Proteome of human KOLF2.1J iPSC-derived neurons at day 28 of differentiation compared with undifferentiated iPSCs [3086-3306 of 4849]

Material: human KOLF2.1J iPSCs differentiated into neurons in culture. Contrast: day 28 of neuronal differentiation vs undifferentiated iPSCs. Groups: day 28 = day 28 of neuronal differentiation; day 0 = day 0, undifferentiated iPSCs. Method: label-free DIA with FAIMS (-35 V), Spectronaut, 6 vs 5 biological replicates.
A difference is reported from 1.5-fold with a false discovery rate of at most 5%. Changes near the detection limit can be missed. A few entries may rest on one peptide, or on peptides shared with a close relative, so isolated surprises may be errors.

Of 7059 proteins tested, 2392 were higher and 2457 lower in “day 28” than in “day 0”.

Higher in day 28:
NDUFA12 (NADH dehydrogenase [ubiquinone] 1 alpha subcomplex subunit 12) [Q9UI09]: 2.7×, 6/6 agree; PIP4P2 (Type 2 phosphatidylinositol 4,5-bisphosphate 4-phosphatase) [Q8N4L2]: 2.7×, 6/6 agree; GNA13 (Guanine nucleotide-binding protein subunit alpha-13) [Q14344]: 2.7×, 6/6 agree; RDH13 (Retinol dehydrogenase 13) [Q8NBN7]: 2.7×, 6/6 agree; FBXL15 (F-box/LRR-repeat protein 15) [Q9H469]: 2.7×, 6/6 agree; SERPINB8 (Serpin B8) [P50452]: 2.7×, 6/6 agree; PARK7 (Parkinson disease protein 7) [Q99497]: 2.7×, 6/6 agree; AP1M1 (AP-1 complex subunit mu-1) [Q9BXS5]: 2.7×, 6/6 agree; SGSM3 (Small G protein signaling modulator 3) [Q96HU1]: 2.7×, 6/6 agree; CHPF2 (Chondroitin sulfate glucuronyltransferase) [Q9P2E5]: 2.7×, 4/4 agree; SYVN1 (E3 ubiquitin-protein ligase synoviolin) [Q86TM6]: 2.7×, 6/6 agree; GABRB3 (Gamma-aminobutyric acid receptor subunit beta-3) [P28472]: 2.7×, 6/6 agree; ACTR3B (Actin-related protein 3B) [Q9P1U1]: 2.7×, 6/6 agree; PICK1 (PRKCA-binding protein) [Q9NRD5]: 2.7×, 6/6 agree; INPP5A (Inositol polyphosphate-5-phosphatase A) [Q14642]: 2.7×, 6/6 agree; MLLT3 (Protein AF-9) [P42568]: 2.7×, 6/6 agree.
RALGAPA2 (Ral GTPase-activating protein subunit alpha-2) [Q2PPJ7]: 2.7×, 6/6 agree; DNM1L (Dynamin-1-like protein) [O00429]: 2.7×, 6/6 agree; NDUFA10 (NADH dehydrogenase [ubiquinone] 1 alpha subcomplex subunit 10, mitochondrial) [O95299]: 2.7×, 6/6 agree; TGFBR1 (TGF-beta receptor type-1) [P36897]: 2.7×, 6/6 agree; GDE1 (Glycerophosphodiester phosphodiesterase 1) [Q9NZC3]: 2.7×, 6/6 agree; TRIM65 (E3 ubiquitin-protein ligase TRIM65) [Q6PJ69]: 2.7×, 4/4 agree; GGT7 (Glutathione hydrolase 7) [Q9UJ14]: 2.7×, 6/6 agree; COMT (Catechol O-methyltransferase) [P21964]: 2.7×, 6/6 agree; VDAC1 (Non-selective voltage-gated ion channel VDAC1) [P21796]: 2.7×, 6/6 agree; SPRED2 (Sprouty-related, EVH1 domain-containing protein 2) [Q7Z698]: 2.7×, 6/6 agree; GON4L (GON-4-like protein) [Q3T8J9]: 2.7×, 6/6 agree; PRKAA2 (5'-AMP-activated protein kinase catalytic subunit alpha-2) [P54646]: 2.7×, 6/6 agree; ATP2B3 (Plasma membrane calcium-transporting ATPase 3) [Q16720]: 2.7×, 6/6 agree; NES (Nestin) [P48681]: 2.7×, 6/6 agree; TBC1D10A (TBC1 domain family member 10A) [Q9BXI6]: 2.7×, 6/6 agree; UBN1 (Ubinuclein-1) [Q9NPG3]: 2.7×, 6/6 agree.
HSPA13 (Heat shock 70 kDa protein 13) [P48723]: 2.7×, 6/6 agree; TBC1D9B (TBC1 domain family member 9B) [Q66K14]: 2.7×, 6/6 agree; SFXN1 (Sideroflexin-1) [Q9H9B4]: 2.7×, 6/6 agree; NDUFV1 (NADH dehydrogenase [ubiquinone] flavoprotein 1, mitochondrial) [P49821]: 2.7×, 6/6 agree; COX5A (Cytochrome c oxidase subunit 5A, mitochondrial) [P20674]: 2.7×, 6/6 agree; CNP (2',3'-cyclic-nucleotide 3'-phosphodiesterase) [P09543]: 2.7×, 6/6 agree; CIRBP (Cold-inducible RNA-binding protein) [D6W5Y5]: 2.7×, 6/6 agree; UQCRQ (Cytochrome b-c1 complex subunit 8) [O14949]: 2.7×, 5/5 agree; PLCB4 (1-phosphatidylinositol 4,5-bisphosphate phosphodiesterase beta-4) [Q15147]: 2.7×, 6/6 agree; NCDN (Neurochondrin) [Q9UBB6]: 2.7×, 6/6 agree; SDF2 (Stromal cell-derived factor 2) [Q99470]: 2.7×, 6/6 agree; SDR39U1 (Epimerase family protein SDR39U1) [Q9NRG7]: 2.7×, 5/5 agree; CAMK2D (Calcium/calmodulin-dependent protein kinase type II subunit delta) [Q13557]: 2.7×, 6/6 agree; ENGASE (Cytosolic endo-beta-N-acetylglucosaminidase) [Q8NFI3]: 2.7×, 6/6 agree; TIPRL (TIP41-like protein) [O75663]: 2.6×, 6/6 agree; ALG9 (Alpha-1,2-mannosyltransferase ALG9) [Q9H6U8]: 2.6×, 6/6 agree.
TMLHE (Trimethyllysine dioxygenase, mitochondrial) [Q9NVH6]: 2.6×, 6/6 agree; TRAF3 (TNF receptor-associated factor 3) [Q13114]: 2.6×, 6/6 agree; MVP (Major vault protein) [Q14764]: 2.6×, 6/6 agree; ATP8B2 (Phospholipid-transporting ATPase ID) [P98198]: 2.6×, 4/5 agree; GALC (Galactocerebrosidase) [P54803]: 2.6×, 6/6 agree; RAPGEF1 (Rap guanine nucleotide exchange factor 1) [Q13905]: 2.6×, 5/6 agree; PCDHAC2 (Protocadherin alpha-C2) [Q9Y5I4]: 2.6×, 6/6 agree; GTDC1 (tRNA-queuosine alpha-mannosyltransferase) [Q4AE62]: 2.6×, 6/6 agree; NCALD (Neurocalcin-delta) [E5RGA9]: 2.6×, 6/6 agree; PEA15 (Astrocytic phosphoprotein PEA-15) [Q15121]: 2.6×, 6/6 agree; ARPC1A (Actin-related protein 2/3 complex subunit 1A) [Q92747]: 2.6×, 6/6 agree; FAT3 (Protocadherin Fat 3) [Q8TDW7]: 2.6×, 6/6 agree; SLC5A3 (Sodium/myo-inositol cotransporter) [P53794]: 2.6×, 6/6 agree; Mgu (Uroporphyrinogen-III synthase) [P10746]: 2.6×, 5/5 agree; TPRG1L (Tumor protein p63-regulated gene 1-like protein) [Q5T0D9]: 2.6×, 6/6 agree; SH2B1 (SH2B adapter protein 1) [Q9NRF2]: 2.6×, 6/6 agree.
BRK1 (Protein BRICK1) [Q8WUW1]: 2.6×, 4/4 agree; PAK1 (Serine/threonine-protein kinase PAK 1) [Q13153]: 2.6×, 6/6 agree; ATPAF2 (ATP synthase mitochondrial F1 complex assembly factor 2) [Q8N5M1]: 2.6×, 6/6 agree; ADGRL1 (Adhesion G protein-coupled receptor L1) [O94910]: 2.6×, 6/6 agree; CPS1 (Carbamoyl-phosphate synthase [ammonia], mitochondrial) [P31327]: 2.6×, 6/6 agree; KIAA0930 (Uncharacterized protein KIAA0930) [Q6ICG6]: 2.6×, 6/6 agree; USP46 (Ubiquitin carboxyl-terminal hydrolase 46) [P62068]: 2.6×, 6/6 agree; DYNC1LI1 (Cytoplasmic dynein 1 light intermediate chain 1) [Q9Y6G9]: 2.6×, 6/6 agree; RAB23 (Ras-related protein Rab-23) [Q9ULC3]: 2.6×, 6/6 agree; ALDH4A1 (Delta-1-pyrroline-5-carboxylate dehydrogenase, mitochondrial) [P30038]: 2.6×, 6/6 agree; FRK (Tyrosine-protein kinase FRK) [P42685]: 2.6×, 6/6 agree; MTPN (Myotrophin) [P58546]: 2.6×, 6/6 agree; RGL2 (Ral guanine nucleotide dissociation stimulator-like 2) [O15211]: 2.6×, 6/6 agree; COQ10B (Coenzyme Q-binding protein COQ10 homolog B, mitochondrial) [Q9H8M1]: 2.6×, 3/3 agree; H3C1/H3-3A/H3-4/… (Histone H3.1) [P68431]: 2.6×, 6/6 agree; ETFDH (Electron transfer flavoprotein-ubiquinone oxidoreductase, mitochondrial) [Q16134]: 2.6×, 6/6 agree.
RAB7A (Ras-related protein Rab-7a) [P51149]: 2.6×, 6/6 agree; WBP2 (WW domain binding protein 2) [A6NG10]: 2.6×, 4/4 agree; FSCN1 (Fascin) [Q16658]: 2.6×, 6/6 agree; PARD6A (Partitioning defective 6 homolog alpha) [Q9NPB6]: 2.6×, 6/6 agree; JAGN1 (Protein jagunal homolog 1) [Q8N5M9]: 2.6×, 6/6 agree; ANK3 (Ankyrin-3) [Q12955]: 2.6×, 6/6 agree; ARHGAP44 (Rho GTPase-activating protein 44) [Q17R89]: 2.6×, 4/4 agree; MB21D2 (Nucleotidyltransferase MB21D2) [Q8IYB1]: 2.6×, 6/6 agree; CUTA (Protein CutA) [O60888]: 2.6×, 6/6 agree; FHOD3 (FH1/FH2 domain-containing protein 3) [Q2V2M9]: 2.5×, 6/6 agree; ATP5MG (ATP synthase F(0) complex subunit g, mitochondrial) [O75964]: 2.5×, 6/6 agree; JAKMIP2 (Janus kinase and microtubule-interacting protein 2) [Q96AA8]: 2.5×, 6/6 agree; GMIP (GEM-interacting protein) [Q9P107]: 2.5×, 6/6 agree; CFL1 (Cofilin-1) [P23528]: 2.5×, 6/6 agree; FHL1 (Four and a half LIM domains protein 1) [Q13642]: 2.5×, 6/6 agree; GPAM (Glycerol-3-phosphate acyltransferase 1, mitochondrial) [Q9HCL2]: 2.5×, 4/4 agree.
ZFYVE19 (Abscission/NoCut checkpoint regulator) [Q96K21]: 2.5×, 6/6 agree; CYTH2 (Cytohesin-2) [Q99418]: 2.5×, 6/6 agree; GOLGA3 (Golgin subfamily A member 3) [Q08378]: 2.5×, 6/6 agree; RAB11FIP5 (Rab11 family-interacting protein 5) [A0A1B0GTL5]: 2.5×, 6/6 agree; DAB2IP (Disabled homolog 2-interacting protein) [Q5VWQ8]: 2.5×, 6/6 agree; ZNF428 (Zinc finger protein 428) [Q96B54]: 2.5×, 6/6 agree; OBSCN (Obscurin) [Q5VST9]: 2.5×, 5/5 agree; SPTBN1 (Spectrin beta chain, non-erythrocytic 1) [Q01082]: 2.5×, 6/6 agree; VPS8 (Vacuolar protein sorting-associated protein 8 homolog) [Q8N3P4]: 2.5×, 6/6 agree; H6PD (GDH/6PGL endoplasmic bifunctional protein) [O95479]: 2.5×, 6/6 agree; LGALSL (Galectin-related protein) [Q3ZCW2]: 2.5×, 6/6 agree; SEMA4C (Semaphorin-4C) [Q9C0C4]: 2.5×, 6/6 agree; GNG3 (Guanine nucleotide-binding protein G(I)/G(S)/G(O) subunit gamma-3) [P63215]: 2.5×, 6/6 agree; AP3D1 (AP-3 complex subunit delta-1) [O14617]: 2.5×, 6/6 agree.

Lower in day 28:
RPAP1 (RNA polymerase II-associated protein 1) [Q9BWH6]: 2.4×, 6/6 agree; PINX1 (PIN2/TERF1-interacting telomerase inhibitor 1) [Q96BK5]: 2.4×, 4/4 agree; KMT2B (Histone-lysine N-methyltransferase 2B) [Q9UMN6]: 2.4×, 6/6 agree; PSMG3 (Proteasome assembly chaperone 3) [Q9BT73]: 2.4×, 6/6 agree; SNRPE (Small nuclear ribonucleoprotein E) [P62304]: 2.4×, 6/6 agree; SNRNP35 (U11/U12 small nuclear ribonucleoprotein 35 kDa protein) [Q16560]: 2.4×, 3/3 agree; SDAD1 (Protein SDA1 homolog) [Q9NVU7]: 2.4×, 6/6 agree; NSUN2 (RNA cytosine C(5)-methyltransferase NSUN2) [Q08J23]: 2.3×, 6/6 agree; C9orf78 (Splicing factor C9orf78) [Q9NZ63]: 2.3×, 5/5 agree; ARID2 (AT-rich interactive domain-containing protein 2) [Q68CP9]: 2.3×, 2/2 agree; CPSF7 (Cleavage and polyadenylation specificity factor subunit 7) [Q8N684]: 2.3×, 6/6 agree.
HIRA (Protein HIRA) [P54198]: 2.3×, 6/6 agree; NUP54 (Nucleoporin p54) [Q7Z3B4]: 2.3×, 6/6 agree; DNAJC7 (DnaJ homolog subfamily C member 7) [Q99615]: 2.3×, 6/6 agree; TMX2 (Thioredoxin-related transmembrane protein 2) [Q9Y320]: 2.3×, 6/6 agree; GADD45GIP1 (Large ribosomal subunit protein mL64) [Q8TAE8]: 2.3×, 6/6 agree; CDC23 (Cell division cycle protein 23 homolog) [Q9UJX2]: 2.3×, 5/5 agree; MPG (DNA-3-methyladenine glycosylase) [P29372]: 2.3×, 6/6 agree; ALKBH6 (Probable RNA/DNA demethylase ALKBH6) [Q3KRA9]: 2.3×, 4/4 agree; FAM118B (Protein FAM118B) [Q9BPY3]: 2.3×, 6/6 agree; SLA2 (Src-like-adapter 2) [Q9H6Q3]: 2.3×, 4/4 agree; POLR2I (DNA-directed RNA polymerase II subunit RPB9) [P36954]: 2.3×, 5/5 agree.
MAK16 (Protein MAK16 homolog) [Q9BXY0]: 2.3×, 6/6 agree; BOD1L1 (Biorientation of chromosomes in cell division protein 1-like 1) [Q8NFC6]: 2.3×, 6/6 agree; BZW1 (eIF5-mimic protein 2) [Q7L1Q6]: 2.3×, 6/6 agree; RABAC1 (Prenylated Rab acceptor protein 1) [Q9UI14]: 2.3×, 6/6 agree; SLC35A2 (UDP-galactose translocator) [P78381]: 2.3×, 4/4 agree; PIAS4 (E3 SUMO-protein ligase PIAS4) [Q8N2W9]: 2.3×, 6/6 agree; SNW1 (SNW domain-containing protein 1) [Q13573]: 2.3×, 6/6 agree; TOP3B (DNA topoisomerase 3-beta-1) [O95985]: 2.3×, 6/6 agree; LIMA1 (LIM domain and actin-binding protein 1) [Q9UHB6]: 2.3×, 6/6 agree; UCHL3 (Ubiquitin carboxyl-terminal hydrolase isozyme L3) [P15374]: 2.3×, 6/6 agree; DCPS (m7GpppX diphosphatase) [Q96C86]: 2.3×, 6/6 agree.
GEMIN5 (Gem-associated protein 5) [Q8TEQ6]: 2.3×, 6/6 agree; ATP1A1 (Sodium/potassium-transporting ATPase subunit alpha-1) [P05023]: 2.3×, 6/6 agree; RPL34 (Large ribosomal subunit protein eL34) [P49207]: 2.3×, 6/6 agree; CAPRIN1 (Caprin-1) [Q14444]: 2.3×, 6/6 agree; SNRPD3 (Small nuclear ribonucleoprotein Sm D3) [P62318]: 2.3×, 6/6 agree; CUTC (Copper homeostasis protein cutC homolog) [Q9NTM9]: 2.3×, 6/6 agree; KDM1A (Lysine-specific histone demethylase 1A) [O60341]: 2.3×, 6/6 agree; GPX7 (Glutathione peroxidase 7) [Q96SL4]: 2.3×, 2/2 agree; BRAP (BRCA1-associated protein) [Q7Z569]: 2.3×, 6/6 agree; DLG1 (Disks large homolog 1) [A0A0C4DFT3]: 2.3×, 6/6 agree; PIPOX (Peroxisomal sarcosine oxidase) [Q9P0Z9]: 2.3×, 3/3 agree.
ACACA (Acetyl-CoA carboxylase 1) [Q13085]: 2.3×, 6/6 agree; TICAM2 (TIR domain-containing adapter molecule 2) [Q86XR7]: 2.3×, 5/5 agree; GATAD1 (GATA zinc finger domain-containing protein 1) [Q8WUU5]: 2.3×, 6/6 agree; BIVM-ERCC5 (DNA excision repair protein ERCC-5) [R4GMW8]: 2.3×, 6/6 agree; CHD6 (Chromodomain-helicase-DNA-binding protein 6) [Q8TD26]: 2.3×, 3/3 agree; TPM4 (Tropomyosin alpha-4 chain) [P67936]: 2.3×, 6/6 agree; RDX (Radixin) [P35241]: 2.3×, 6/6 agree; N4BP2 (NEDD4-binding protein 2) [Q86UW6]: 2.3×, 6/6 agree; TRIM37 (E3 ubiquitin-protein ligase TRIM37) [O94972]: 2.3×, 3/3 agree; TFIP11 (Tuftelin-interacting protein 11) [Q9UBB9]: 2.3×, 6/6 agree; MUL1 (Mitochondrial ubiquitin ligase activator of NFKB 1) [Q969V5]: 2.3×, 4/4 agree.
PRRC2A (Protein PRRC2A) [P48634]: 2.3×, 6/6 agree; MED16 (Mediator of RNA polymerase II transcription subunit 16) [Q9Y2X0]: 2.3×, 6/6 agree; MACF1 [A0A286YES6]: 2.3×, 4/4 agree; SF3B1 (Splicing factor 3B subunit 1) [O75533]: 2.3×, 6/6 agree; CACTIN (Splicing factor Cactin) [Q8WUQ7]: 2.3×, 6/6 agree; NUP93 (Nuclear pore complex protein Nup93) [Q8N1F7]: 2.3×, 6/6 agree; SMC3 (Structural maintenance of chromosomes protein 3) [Q9UQE7]: 2.3×, 6/6 agree; ZFAND3 (AN1-type zinc finger protein 3) [Q9H8U3]: 2.3×, 2/2 agree; GTF3C5 (General transcription factor 3C polypeptide 5) [Q9Y5Q8]: 2.3×, 6/6 agree; BAG2 (BAG family molecular chaperone regulator 2) [O95816]: 2.3×, 5/5 agree; MTARC1 (Mitochondrial amidoxime-reducing component 1) [Q5VT66]: 2.3×, 6/6 agree.
ATM (Serine-protein kinase ATM) [Q13315]: 2.3×, 6/6 agree; NUP188 (Nucleoporin NUP188) [Q5SRE5]: 2.3×, 6/6 agree; PLA2G6 (85/88 kDa calcium-independent phospholipase A2) [O60733]: 2.3×, 5/5 agree; NLRX1 (NLR family member X1) [Q86UT6]: 2.3×, 4/4 agree; CTU2 (Cytoplasmic tRNA 2-thiolation protein 2) [Q2VPK5]: 2.3×, 6/6 agree; ARHGEF4 (Rho guanine nucleotide exchange factor 4) [Q9NR80]: 2.3×, 5/5 agree; NUP88 (Nuclear pore complex protein Nup88) [Q99567]: 2.3×, 6/6 agree; EYA3 (Protein phosphatase EYA3) [Q99504]: 2.3×, 6/6 agree; HEATR3 (HEAT repeat-containing protein 3) [Q7Z4Q2]: 2.3×, 6/6 agree; RPL13A (Large ribosomal subunit protein uL13) [P40429]: 2.3×, 6/6 agree; MGMT (Methylated-DNA--protein-cysteine methyltransferase) [P16455]: 2.3×, 5/5 agree.
RSF1 (Remodeling and spacing factor 1) [Q96T23]: 2.3×, 6/6 agree; CYP20A1 (Cytochrome P450 20A1) [Q6UW02]: 2.3×, 6/6 agree; PNO1 (RNA-binding protein PNO1) [Q9NRX1]: 2.3×, 6/6 agree; CHAC2 (Glutathione-specific gamma-glutamylcyclotransferase 2) [Q8WUX2]: 2.3×, 2/2 agree; NUP160 (Nuclear pore complex protein Nup160) [Q12769]: 2.3×, 6/6 agree; FBXO3 (F-box only protein 3) [Q9UK99]: 2.3×, 3/3 agree; RPL15 (Large ribosomal subunit protein eL15) [P61313]: 2.3×, 6/6 agree; SPTLC2 (Serine palmitoyltransferase 2) [O15270]: 2.3×, 6/6 agree; AKAP8 (A-kinase anchor protein 8) [O43823]: 2.3×, 6/6 agree; ALDH16A1 (Aldehyde dehydrogenase family 16 member A1) [Q8IZ83]: 2.3×, 6/6 agree; RPS6KA1 (Ribosomal protein S6 kinase alpha-1) [Q15418]: 2.3×, 6/6 agree.
MRM1 (rRNA methyltransferase 1, mitochondrial) [Q6IN84]: 2.3×, 6/6 agree; PRPF3 (U4/U6 small nuclear ribonucleoprotein Prp3) [O43395]: 2.3×, 6/6 agree; EIF3B (Eukaryotic translation initiation factor 3 subunit B) [P55884]: 2.3×, 6/6 agree; OTUD4 (OTU domain-containing protein 4) [Q01804]: 2.3×, 6/6 agree; RPL32 (Large ribosomal subunit protein eL32) [P62910]: 2.3×, 6/6 agree; ZBED1 (E3 SUMO-protein ligase ZBED1) [O96006]: 2.3×, 2/2 agree; NUP43 (Nucleoporin Nup43) [Q8NFH3]: 2.3×, 6/6 agree; MRM3 (rRNA methyltransferase 3, mitochondrial) [Q9HC36]: 2.3×, 6/6 agree; NAA15 (N-alpha-acetyltransferase 15, NatA auxiliary subunit) [Q9BXJ9]: 2.3×, 6/6 agree; POLR2B (DNA-directed RNA polymerase II subunit RPB2) [P30876]: 2.2×, 6/6 agree; CCDC134 (Coiled-coil domain-containing protein 134) [Q9H6E4]: 2.2×, 6/6 agree.
RACK1 (Small ribosomal subunit protein RACK1) [P63244]: 2.2×, 6/6 agree; HCFC1 (Host cell factor 1) [A6NEM2]: 2.2×, 6/6 agree; DNAJB12 (DnaJ homolog subfamily B member 12) [Q9NXW2]: 2.2×, 5/5 agree; SLC25A17 (Peroxisomal membrane protein PMP34) [O43808]: 2.2×, 6/6 agree; RPL19 (Large ribosomal subunit protein eL19) [P84098]: 2.2×, 6/6 agree; DDX46 (Probable ATP-dependent RNA helicase DDX46) [Q7L014]: 2.2×, 6/6 agree; DAG1 (Dystroglycan 1) [Q14118]: 2.2×, 6/6 agree; LSM3 (U6 snRNA-associated Sm-like protein LSm3) [P62310]: 2.2×, 6/6 agree; UBE2G1 (Ubiquitin-conjugating enzyme E2 G1) [P62253]: 2.2×, 6/6 agree; DHX35 (Probable ATP-dependent RNA helicase DHX35) [Q9H5Z1]: 2.2×, 4/4 agree; UMPS (Uridine 5'-monophosphate synthase) [P11172]: 2.2×, 6/6 agree.
RPL9 (Large ribosomal subunit protein uL6) [P32969]: 2.2×, 6/6 agree.